**IMP3 – IMP U3 small nucleolar ribonucleoprotein 3 in Chlorocebus sabaeus [A0A0D9SED8]**

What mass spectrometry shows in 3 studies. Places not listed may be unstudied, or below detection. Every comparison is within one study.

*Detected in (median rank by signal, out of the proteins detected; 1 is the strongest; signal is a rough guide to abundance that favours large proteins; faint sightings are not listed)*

• COS-7 cells [rank 1400 of 7900 (1 study)]
• Vero E6 cells (Chlorocebus sabaeus with Severe acute respiratory syndrome coronavirus 2) [rank 2900 of 5300 (2 studies, 2300 to 3400)]
• Vero E6 cells [rank 3600 of 6100 (1 study)]